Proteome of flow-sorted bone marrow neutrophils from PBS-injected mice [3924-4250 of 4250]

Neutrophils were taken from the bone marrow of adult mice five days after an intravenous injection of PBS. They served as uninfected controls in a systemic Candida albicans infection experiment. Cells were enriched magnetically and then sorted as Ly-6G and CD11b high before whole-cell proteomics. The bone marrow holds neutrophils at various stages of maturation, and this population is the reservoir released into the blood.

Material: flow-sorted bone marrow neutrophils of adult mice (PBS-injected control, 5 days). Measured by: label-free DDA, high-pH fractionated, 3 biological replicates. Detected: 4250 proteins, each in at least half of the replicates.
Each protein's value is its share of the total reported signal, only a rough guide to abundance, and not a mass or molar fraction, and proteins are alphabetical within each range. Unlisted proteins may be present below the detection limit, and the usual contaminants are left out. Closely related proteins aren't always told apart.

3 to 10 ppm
- Aarsd1 (Alanyl-tRNA editing protein Aarsd1) [Q3THG9]
- Abitram (Protein Abitram) [Q80ZQ9]
- Abtb2 (Ankyrin repeat and BTB/POZ domain-containing protein 2) [Q7TQI7]
- Amer2 (APC membrane recruitment protein 2) [Q8CCJ4]
- Arg1 (Arginase-1) [Q61176]
- Armc6 (Armadillo repeat-containing protein 6) [Q8BNU0]
- Ascc3 (Activating signal cointegrator 1 complex subunit 3) [E9PZJ8]
- Bcas3 (BCAS3 microtubule associated cell migration factor) [Q8CCN5]
- Bccip (BRCA2 and CDKN1A-interacting protein) [Q9CWI3]
- Bcl2l1 (Bcl-2-like protein 1) [Q64373]
- Bet1l (BET1-like protein) [O35153]
- Bop1 (Ribosome biogenesis protein BOP1) [P97452]
- Bud13 (BUD13 homolog) [Q8R149]
- Capn7 (Calpain-7) [Q9R1S8]
- Casp2 (Caspase-2) [P29594]
- Casp9 (Caspase-9) [Q8C3Q9]
- Cc2d1a (Coiled-coil and C2 domain-containing protein 1A) [Q8K1A6]
- Ccny (Cyclin-Y) [Q8BGU5]
- Cd48 (CD48 antigen) [P18181]
- Cdc27 (Cell division cycle protein 27 homolog) [A2A6Q5]
- Cdk17/Cdk16 (Cyclin-dependent kinase 17) [Q8K0D0]
- Cdk19 (Cyclin-dependent kinase 19) [Q8BWD8]
- Celf1 (CUGBP Elav-like family member 1) [P28659]
- Cenpa (Histone H3-like centromeric protein A) [O35216]
- Cenpv (Centromere protein V) [Q9CXS4]
- Cep120 (Centrosomal protein of 120 kDa) [Q7TSG1]
- Cers5 (Ceramide synthase 5) [Q9D6K9]
- Ciao3 (Cytosolic iron-sulfur assembly component 3) [Q7TMW6]
- Clec4e (C-type lectin domain family 4 member E) [Q9R0Q8]
- Cmah (Cytidine monophosphate-N-acetylneuraminic acid hydroxylase) [Q61419]
- Commd7 (COMM domain-containing protein 7) [Q8BG94]
- Cop1 (E3 ubiquitin-protein ligase COP1) [Q9R1A8]
- Cwf19l2 (CWF19-like protein 2) [Q8BG79]
- Dbt (Lipoamide acyltransferase component of branched-chain alpha-keto acid dehydrogenase complex, mitochondrial) [P53395]
- Dcaf5 (DDB1- and CUL4-associated factor 5) [Q80T85]
- Dctn6 (Dynactin subunit 6) [Q9WUB4]
- Ddx55 (ATP-dependent RNA helicase DDX55) [Q6ZPL9]
- Def8 (Differentially expressed in FDCP 8) [Q99J78]
- Dguok (Deoxyguanosine kinase, mitochondrial) [Q9QX60]
- Dhrs7b (Dehydrogenase/reductase SDR family member 7B) [Q99J47]
- Dnmt3a (DNA (cytosine-5)-methyltransferase 3A) [O88508]
- Dr1 (Protein Dr1) [Q91WV0]
- E2f2 (Transcription factor E2F2) [P56931]
- Eef1akmt2 (EEF1A lysine methyltransferase 2) [Q9D853]
- Emg1 (Ribosomal RNA small subunit methyltransferase NEP1) [O35130]
- Fahd2a (Oxaloacetate tautomerase Fahd2a, mitochondrial) [Q3TC72]
- Fam151b (Protein FAM151B) [D3YUE4]
- Gcfc2 (Intron Large complex component GCFC2) [Q8BKT3]
- Gpatch11 (G patch domain-containing protein 11) [Q3UFS4]
- Gramd1b (Protein Aster-B) [Q80TI0]
- Gtf2i (General transcription factor II-I) [Q9ESZ8]
- Gtf3c3 (General transcription factor IIIC, polypeptide 3) [Q3TMP1]
- Haao (3-hydroxyanthranilate 3,4-dioxygenase) [Q78JT3]
- Hdac10 (Polyamine deacetylase HDAC10) [Q6P3E7]
- Hdc (Histidine decarboxylase) [P23738]
- Heca (Hdc homolog, cell cycle regulator) [Q3V1N5]
- Herc1 (HECT-type E3 ubiquitin transferase) [E9PZP8]
- Hps6 (BLOC-2 complex member HPS6) [Q8BLY7]
- Hycc2 (Hyccin 2) [Q8C729]
- Hypk (Huntingtin-interacting protein K) [Q9CR41]
- Ica1 (Islet cell autoantigen 1) [P97411]
- Ilvbl (2-hydroxyacyl-CoA lyase 2) [Q8BU33]
- Jagn1 (Protein jagunal homolog 1) [Q5XKN4]
- Jmjd1c (Probable JmjC domain-containing histone demethylation protein 2C) [Q69ZK6]
- Kdm5a (Lysine-specific demethylase 5A) [Q3UXZ9]
- Kdm7a (Lysine-specific demethylase 7A) [Q3UWM4]
- Kiaa0319l (Dyslexia-associated protein KIAA0319-like protein) [Q8K135]
- Kifbp (KIF-binding protein) [Q6ZPU9]
- Klc2 (Kinesin light chain 2) [O88448]
- Kmt5c (Histone-lysine N-methyltransferase KMT5C) [Q6Q783]
- LRWD1 (Leucine-rich repeat and WD repeat-containing protein 1) [Q8BUI3]
- Mark3 (MAP/microtubule affinity-regulating kinase 3) [Q03141]
- Mcrs1 (Microspherule protein 1) [Q99L90]
- Mfsd6 (Major facilitator superfamily domain-containing protein 6) [Q8CBH5]
- Mrpl45 (Large ribosomal subunit protein mL45) [Q9D0Q7]
- Mrps27 (Small ribosomal subunit protein mS27) [Q8BK72]
- Mrtfa (Myocardin-related transcription factor A) [Q8K4J6]
- Msl3 (MSL complex subunit 3) [Q9WVG9]
- Msrb1 (Methionine-R-sulfoxide reductase B1) [Q9JLC3]
- Mtmr14 (Phosphatidylinositol-3,5-bisphosphate 3-phosphatase MTMR14) [Q8VEL2]
- Mtnd1 (NADH-ubiquinone oxidoreductase chain 1) [P03888]
- Naa30 (N-alpha-acetyltransferase 30) [Q8CES0]
- Ncoa2 (Nuclear receptor coactivator 2) [Q61026]
- Ndufa4 (Cytochrome c oxidase subunit NDUFA4) [Q62425]
- Nfatc2ip (NFATC2-interacting protein) [O09130]
- Nfic (Nuclear factor 1 C-type) [P70255]
- Nle1 (Notchless protein homolog 1) [Q8VEJ4]
- Ormdl1 (ORM1-like protein 1) [Q921I0]
- Ovca2 (Esterase OVCA2) [Q9D7E3]
- Parl (Presenilin-associated rhomboid-like protein, mitochondrial) [Q5XJY4]
- Parp9 (Protein mono-ADP-ribosyltransferase PARP9) [Q8CAS9]
- Pcbd2 (Pterin-4-alpha-carbinolamine dehydratase 2) [Q9CZL5]
- Pdlim1 (PDZ and LIM domain protein 1) [O70400]
- Phf6 (PHD finger protein 6) [Q9D4J7]
- Poglut1 (Protein O-glucosyltransferase 1) [Q8BYB9]
- Poglut2 (Protein O-glucosyltransferase 2) [Q9JHP7]
- Pop1 (Processing of precursor 1, ribonuclease P/MRP family, (S. cerevisiae)) [Q9D4G5]
- Psmg3 (Proteasome assembly chaperone 3) [Q9CZH3]
- Qpctl (Glutaminyl-peptide cyclotransferase-like protein) [Q8BH73]
- Rb1cc1 (RB1-inducible coiled-coil protein 1) [Q9ESK9]
- Rbm47 (RNA-binding protein 47) [Q91WT8]
- Rbsn (Rabenosyn-5) [Q80Y56]
- Relch (RAB11-binding protein RELCH) [Q148V7]
- Rgs3 (Regulator of G-protein signaling 3) [Q9DC04]
- Rin2 (Ras and Rab interactor 2) [Q9D684]
- rp9 (Retinitis pigmentosa 9 protein homolog) [P97762]
- Rrp9 (U3 small nucleolar RNA-interacting protein 2) [Q91WM3]
- Rsbn1 (Lysine-specific demethylase 9) [Q80T69]
- RTRAF (RNA transcription, translation and transport factor protein) [Q9CQE8]
- Runx2 (Runt-related transcription factor 2) [Q08775]
- Sde2 (Splicing regulator SDE2) [Q8K1J5]
- Senp3 (Sentrin-specific protease 3) [Q9EP97]
- Senp8 (Sentrin-specific protease 8) [Q9D2Z4]
- Setd1a (Histone-lysine N-methyltransferase SETD1A) [E9PYH6]
- Setd2 (Histone-lysine N-methyltransferase SETD2) [E9Q5F9]
- Sgpp1 (Sphingosine-1-phosphate phosphatase 1) [Q9JI99]
- Sharpin (Sharpin) [Q91WA6]
- Slc12a9 (Solute carrier family 12 member 9) [Q99MR3]
- Slc25a17 (Peroxisomal membrane protein PMP34) [O70579]
- Sntb1 (Beta-1-syntrophin) [Q99L88]
- Snx15 (Sorting nexin-15) [Q91WE1]
- Spg11 (Spatacsin) [Q3UHA3]
- Stambpl1 (AMSH-like protease) [Q76N33]
- Stk38l (Serine/threonine-protein kinase 38-like) [Q7TSE6]
- Synj2bp (Synaptojanin-2-binding protein) [Q9D6K5]
- Tab2 (TGF-beta-activated kinase 1 and MAP3K7-binding protein 2) [Q99K90]
- Taf2 (Transcription initiation factor TFIID subunit 2) [Q8C176]
- Taf5l (TAF5-like RNA polymerase II p300/CBP-associated factor-associated factor 65 kDa subunit 5L) [Q91WQ5]
- Taok2 (Serine/threonine-protein kinase TAO2) [Q6ZQ29]
- Tbl1x (F-box-like/WD repeat-containing protein TBL1X) [Q9QXE7]
- Thada (tRNA (32-2'-O)-methyltransferase regulator THADA) [A8C756]
- Tiam2 (Rho guanine nucleotide exchange factor TIAM2) [Q6ZPF3]
- Tmem120a (Transmembrane protein 120A) [Q8C1E7]
- Tmem154 (Transmembrane protein 154) [Q8C4Q9]
- Tmx2 (Thioredoxin-related transmembrane protein 2) [Q9D710]
- Trip4 (Activating signal cointegrator 1) [Q9QXN3]
- Trmt5 (tRNA (guanine(37)-N(1))-methyltransferase) [Q9D0C4]
- Tsc2 (Tuberin) [Q61037]
- Ttc5 (Tetratricopeptide repeat protein 5) [Q99LG4]
- Ttc7b (Tetratricopeptide repeat protein 7B) [E9Q6P5]
- Tubgcp6 (Gamma-tubulin complex component 6) [G5E8P0]
- Uimc1 (BRCA1-A complex subunit RAP80) [Q5U5Q9]
- Wdr81 (WD repeat-containing protein 81) [Q5ND34]
- Wdr91 (WD repeat-containing protein 91) [Q7TMQ7]
- Ybx3 (Y-box-binding protein 3) [Q9JKB3]
- Yju2 (Splicing factor YJU2) [Q9D6J3]
- Ythdf1 (YTH domain-containing family protein 1) [P59326]
- Zbtb7a (Zinc finger and BTB domain-containing protein 7A) [O88939]
- Zmiz1/Zmiz2 (Zinc finger MIZ domain-containing protein 1) [Q6P1E1]
- Znf740 (Zinc finger protein 740) [Q6NZQ6]

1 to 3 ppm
- Abtb1 (Ankyrin repeat and BTB/POZ domain-containing protein 1) [Q99LJ2]
- Acss2 (Acetyl-coenzyme A synthetase, cytoplasmic) [Q9QXG4]
- Afg3l1 (Mitochondrial inner membrane m-AAA protease component AFG3L1) [Q920A7]
- Akap8l (A-kinase anchor protein 8-like) [Q9R0L7]
- Alcam (CD166 antigen) [Q61490]
- Aldh6a1 (Methylmalonate-semialdehyde/malonate-semialdehyde dehydrogenase [acylating], mitochondrial) [Q9EQ20]
- Ankrd27 (Ankyrin repeat domain-containing protein 27) [Q3UMR0]
- Arhgap31 (Rho GTPase-activating protein 31) [A6X8Z5]
- Ascc2 (Activating signal cointegrator 1 complex subunit 2) [Q91WR3]
- Asnsd1 (Asparagine synthetase domain-containing protein 1) [Q8BFS9]
- Atp2b4 (Plasma membrane calcium-transporting ATPase 4) [Q6Q477]
- Banf1 (Barrier-to-autointegration factor) [O54962]
- Brd1 (Bromodomain-containing protein 1) [G5E8P1]
- Btbd1 (BTB/POZ domain-containing protein 1) [P58544]
- Cab39l (Calcium-binding protein 39-like) [Q9DB16]
- Camk1d (Calcium/calmodulin-dependent protein kinase type 1D) [Q8BW96]
- Carmil2 (Capping protein, Arp2/3 and myosin-I linker protein 2) [Q3V3V9]
- Cask (Peripheral plasma membrane protein CASK) [O70589]
- Ccdc134 (Coiled-coil domain-containing protein 134) [Q8C7V8]
- Ccdc43 (Coiled-coil domain-containing protein 43) [Q9CR29]
- Ccdc51 (Mitochondrial potassium channel) [Q3URS9]
- Cd14 (Monocyte differentiation antigen CD14) [P10810]
- Cenpu (Centromere protein U) [Q8C4M7]
- Cetn2 (Centrin-2) [Q9R1K9]
- Chd7 (Chromodomain-helicase-DNA-binding protein 7) [A2AJK6]
- Chst11 (Carbohydrate sulfotransferase 11) [Q9JME2]
- Ciao2a (Cytosolic iron-sulfur assembly component 2A) [Q9DCL2]
- Comp/Thbs4 (Cartilage oligomeric matrix protein) [Q9R0G6]
- Csnk1e (Casein kinase I isoform epsilon) [Q9JMK2]
- Ctsc (Dipeptidyl peptidase 1) [P97821]
- Ctse (Cathepsin E) [P70269]
- Dap3 (Small ribosomal subunit protein mS29) [Q9ER88]
- Ddrgk1 (DDRGK domain-containing protein 1) [Q80WW9]
- Ddx47 (Probable ATP-dependent RNA helicase DDX47) [Q9CWX9]
- Dffb (DNA fragmentation factor subunit beta) [O54788]
- Dhx30 (ATP-dependent RNA helicase DHX30) [Q99PU8]
- Dnajb14 (DnaJ homolog subfamily B member 14) [Q149L6]
- Dph5 (Diphthine methyl ester synthase) [Q9CWQ0]
- Elp4 (Elongator complex protein 4) [Q9ER73]
- Elp5 (Elongator complex protein 5) [Q99L85]
- Fabp4 (Fatty acid-binding protein, adipocyte) [P04117]
- Fam98c (Family with sequence similarity 98, member C) [E9PYD1]
- Fas (Tumor necrosis factor receptor superfamily member 6) [P25446]
- Fbxl20 (F-box/LRR-repeat protein 20) [Q9CZV8]
- Fbxo28 (F-box only protein 28) [Q8BIG4]
- Fto (Alpha-ketoglutarate-dependent dioxygenase FTO) [Q8BGW1]
- Ganc (Neutral alpha-glucosidase C) [Q8BVW0]
- Gc (Vitamin D-binding protein) [P21614]
- Gcdh (Glutaryl-CoA dehydrogenase, mitochondrial) [Q60759]
- Ggt1 (Glutathione hydrolase 1 proenzyme) [Q60928]
- Ggta1 (N-acetyllactosaminide alpha-1,3-galactosyltransferase) [P23336]
- Ghdc (GH3 domain-containing protein) [Q99J23]
- Gle1 (mRNA export factor GLE1) [Q8R322]
- Gnpda2 (Glucosamine-6-phosphate deaminase 2) [Q9CRC9]
- Gpr108 (Protein GPR108) [Q91WD0]
- Gstz1 (Maleylacetoacetate isomerase) [Q9WVL0]
- Hars2 (Histidine--tRNA ligase, mitochondrial) [Q99KK9]
- Hbp1 (HMG box-containing protein 1) [Q8R316]
- Helz (Probable helicase with zinc finger domain) [Q6DFV5]
- Hhex (Hematopoietically-expressed homeobox protein Hhex) [P43120]
- Hps5 (BLOC-2 complex member HPS5) [P59438]
- Ibtk (Inhibitor of Bruton tyrosine kinase) [Q6ZPR6]
- Il2rg (Cytokine receptor common subunit gamma) [P34902]
- Ilrun (Protein ILRUN) [Q3TT38]
- Ipo13 (Importin-13) [Q8K0C1]
- Ipo8 (Importin-8) [Q7TMY7]
- Itpk1 (Inositol-tetrakisphosphate 1-kinase) [Q8BYN3]
- Itpkb (Kinase) [B2RXC2]
- Jak2 (Tyrosine-protein kinase JAK2) [Q62120]
- Jaml (Junctional adhesion molecule-like) [Q80UL9]
- Kansl3 (KAT8 regulatory NSL complex subunit 3) [A2RSY1]
- Katna1 (Katanin p60 ATPase-containing subunit A1) [Q9WV86]
- Katnb1 (Katanin p80 WD40 repeat-containing subunit B1) [Q8BG40]
- Kctd10 (BTB/POZ domain-containing adapter for CUL3-mediated RhoA degradation protein 3) [Q922M3]
- Kdm1b (Lysine-specific histone demethylase 1B) [Q8CIG3]
- Kdm5b (Lysine-specific demethylase 5B) [Q80Y84]
- Klf13 (Krueppel-like factor 13) [Q9JJZ6]
- Klhl25 (Kelch-like protein 25) [Q8R2P1]
- Lage3 (EKC/KEOPS complex subunit Lage3) [Q9CR70]
- Larp1b (La ribonucleoprotein 1B) [F6U5V1]
- Letmd1 (LETM1 domain-containing protein 1) [Q924L1]
- Lin9 (Protein lin-9 homolog) [Q8C735]
- Lmf2 (Lipase maturation factor 2) [Q8C3X8]
- Macrod1 (ADP-ribose glycohydrolase MACROD1) [Q922B1]
- Maf1 (Repressor of RNA polymerase III transcription MAF1 homolog) [Q9D0U6]
- Maoa (Amine oxidase [flavin-containing] A) [Q64133]
- Mapk8 (Mitogen-activated protein kinase 8) [Q91Y86]
- Mapkap1 (Target of rapamycin complex 2 subunit MAPKAP1) [Q8BKH7]
- Marcksl1 (MARCKS-related protein) [P28667]
- Matk (Megakaryocyte-associated tyrosine-protein kinase) [P41242]
- Mbtd1 (MBT domain-containing protein 1) [Q6P5G3]
- Mecr (Enoyl-[acyl-carrier-protein] reductase, mitochondrial) [Q9DCS3]
- Med19 (Mediator of RNA polymerase II transcription subunit 19) [Q8C1S0]
- Med4 (Mediator of RNA polymerase II transcription subunit 4) [Q9CQA5]
- Med6 (Mediator of RNA polymerase II transcription subunit 6) [Q921D4]
- Mettl13 (eEF1A lysine and N-terminal methyltransferase) [Q91YR5]
- Mettl16 (RNA N(6)-adenosine-methyltransferase METTL16) [Q9CQG2]
- Mgrn1 (E3 ubiquitin-protein ligase MGRN1) [Q9D074]
- Mitd1 (MIT domain-containing protein 1) [Q8VDV8]
- Mkln1 (Muskelin) [O89050]
- Mmtag2 (Multiple myeloma tumor-associated protein 2 homolog) [Q99LX5]
- Mrpl40 (Large ribosomal subunit protein mL40) [Q9Z2Q5]
- Muc13 (Mucin-13) [P19467]
- N4bp2l1 (NEDD4-binding protein 2-like 1) [Q3V2Q8]
- Naa40 (N-alpha-acetyltransferase 40) [Q8VE10]
- Nagpa (N-acetylglucosamine-1-phosphodiester alpha-N-acetylglucosaminidase) [Q8BJ48]
- Nat10 (RNA cytidine acetyltransferase) [Q8K224]
- Ndrg3 (Protein NDRG3) [Q9QYF9]
- Ndufb10 (NADH dehydrogenase [ubiquinone] 1 beta subcomplex subunit 10) [Q9DCS9]
- Nktr (NK-tumor recognition protein) [P30415]
- Nsun6 (tRNA (cytosine(72)-C(5))-methyltransferase NSUN6) [Q7TS68]
- Nup58 (Nucleoporin p58/p45) [Q8R332]
- Nvl (Nuclear valosin-containing protein-like) [Q9DBY8]
- Ogfod1 (Prolyl 3-hydroxylase OGFOD1) [Q3U0K8]
- Ogg1 (N-glycosylase/DNA lyase) [O08760]
- Phf14 (PHD finger protein 14) [Q9D4H9]
- Pi4k2a (Phosphatidylinositol 4-kinase type 2-alpha) [Q2TBE6]
- Pigx (GPI alpha-1,4-mannosyltransferase I, stabilizing subunit) [Q99LV7]
- Pnpt1 (Polyribonucleotide nucleotidyltransferase 1, mitochondrial) [Q8K1R3]
- Ppp2r3c (Serine/threonine-protein phosphatase 2A regulatory subunit B'' subunit gamma) [Q9JK24]
- Ppt2 (Lysosomal thioesterase PPT2) [O35448]
- Prickle3 (Prickle planar cell polarity protein 3) [Q80VL3]
- Ptcd3 (Small ribosomal subunit protein mS39) [Q14C51]
- Q80WR5 (UPF0688 protein C1orf174 homolog)
- Q8C5K5 (Uncharacterized protein CXorf38 homolog)
- Q8R3Y5 (Uncharacterized protein C19orf47 homolog)
- Q91WD4 (UPF0415 protein C7orf25 homolog)
- Rab11fip4 (Rab11 family-interacting protein 4) [Q8BQP8]
- Rabgap1 (Rab GTPase-activating protein 1) [A2AWA9]
- Rasa1 (Ras GTPase-activating protein 1) [E9PYG6]
- Recql (ATP-dependent DNA helicase Q1) [Q9Z129]
- Retreg3 (Reticulophagy regulator 3) [Q9CQV4]
- Rit1 (GTP-binding protein Rit1) [P70426]
- Rspry1 (RING finger and SPRY domain-containing protein 1) [Q8BVR6]
- S100a13 (Protein S100-A13) [P97352]
- Scaper (S phase cyclin A-associated protein in the ER) [F8VQ70]
- Setd1b (Histone-lysine N-methyltransferase SETD1B) [Q8CFT2]
- Sft2d2 (Vesicle transport protein SFT2B) [Q8VD57]
- Sipa1l1 (Signal-induced proliferation-associated 1-like protein 1) [Q8C0T5]
- Slc33a1 (Acetyl-coenzyme A transporter 1) [Q99J27]
- Slc44a1 (Choline transporter-like protein 1) [Q6X893]
- Slc8b1 (Mitochondrial sodium/calcium exchanger protein) [Q925Q3]
- Slc9a6 (Sodium/hydrogen exchanger 6) [A1L3P4]
- Smad3 (Mothers against decapentaplegic homolog 3) [Q8BUN5]
- Snx13 (Sorting nexin-13) [Q6PHS6]
- St3gal2 (CMP-N-acetylneuraminate-beta-galactosamide-alpha-2,3-sialyltransferase 2) [Q11204]
- Tada3 (Transcriptional adapter 3) [Q8R0L9]
- Tbc1d20 (TBC1 domain family member 20) [Q9D9I4]
- Thap4 (Peroxynitrite isomerase THAP4) [Q6P3Z3]
- Tm7sf3 (Transmembrane 7 superfamily member 3) [Q9CRG1]
- Tmco3 (Transmembrane and coiled-coil domain-containing protein 3) [Q8BH01]
- Tmem131 (Transmembrane protein 131) [O70472]
- Tmem68 (DGAT1/2-independent enzyme synthesizing storage lipids) [Q9D850]
- Tnfaip3 (Tumor necrosis factor alpha-induced protein 3) [Q60769]
- Tnfrsf1a (Tumor necrosis factor receptor superfamily member 1A) [P25118]
- Ttc33 (Tetratricopeptide repeat protein 33) [Q9D6K7]
- Ttc39b (Tetratricopeptide repeat protein 39B) [Q8BYY4]
- Ttf2 (Transcription termination factor 2) [Q5NC05]
- Txlng (Gamma-taxilin) [Q8BHN1]
- Ubap2 (Ubiquitin-associated protein 2) [Q91VX2]
- Ube2f (NEDD8-conjugating enzyme UBE2F) [Q9CY34]
- Ulk3 (Serine/threonine-protein kinase ULK3) [Q3U3Q1]
- Uqcr10 (Cytochrome b-c1 complex subunit 9) [Q8R1I1]
- Usp34 (Ubiquitin carboxyl-terminal hydrolase 34) [Q6ZQ93]
- Uxs1 (UDP-glucuronic acid decarboxylase 1) [Q91XL3]
- Vbp1 (Prefoldin subunit 3) [P61759]
- Vcam1 (Vascular cell adhesion protein 1) [P29533]
- Wdr6 (tRNA (34-2'-O)-methyltransferase regulator WDR6) [Q99ME2]
- Yaf2 (YY1-associated factor 2) [Q99LW6]
- Zbtb14 (Zinc finger and BTB domain-containing protein 14) [Q08376]
- Zfand1 (AN1-type zinc finger protein 1) [Q8BFR6]
- Zmym2 (Zinc finger MYM-type protein 2) [Q9CU65]
- Znf280c (Zinc finger protein 280C) [Q6P3Y5]
- Znf800 (Zinc finger protein 800) [Q0VEE6]
- Znf865 (Zinc finger protein 865) [Q3U3I9]

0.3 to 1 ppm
- Gcnt2 (N-acetyllactosaminide beta-1,6-N-acetylglucosaminyl-transferase) [P97402]
- Tprkb (EKC/KEOPS complex subunit Tprkb) [Q8QZZ7]